## Tubulin alpha chain (PF3D7_0422300) in Plasmodium falciparum

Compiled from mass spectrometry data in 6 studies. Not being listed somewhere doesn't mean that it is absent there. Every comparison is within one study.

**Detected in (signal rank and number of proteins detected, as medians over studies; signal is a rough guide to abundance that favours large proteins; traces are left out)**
• stage V gametocytes	rank 17 of 2300 (1 study)
• gametocytes	rank 120 of 4300 (1 study)
• asexual blood stage (Plasmodium falciparum with Homo sapiens)	rank 250 of 5900 (1 study)
• cultured cells	rank 1100 of 3800 (2 studies, 20 to 2200)

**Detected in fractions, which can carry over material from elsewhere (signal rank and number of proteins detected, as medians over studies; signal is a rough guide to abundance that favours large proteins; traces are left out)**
• gametocytes, 45-60% sucrose fraction	rank 150 of 1700 (1 study)
• gametocytes, 35-45% sucrose fraction	rank 190 of 1700 (1 study)
• gametocytes, 25-35% sucrose fraction	rank 330 of 1600 (1 study)

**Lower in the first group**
• Plasmodium falciparum IGP2 gametocytes in cultured human red blood cells; DPL deletion vs wild type, day 6: 1.6-fold (n=4)

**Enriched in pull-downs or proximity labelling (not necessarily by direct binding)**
• anti-FLAG pull-downs from stage V gametocytes of Plasmodium falciparum NF54/iGP2; Pfs230-FLAG pull-down vs wild-type (untagged) pull-down: 2.6-fold (n=3)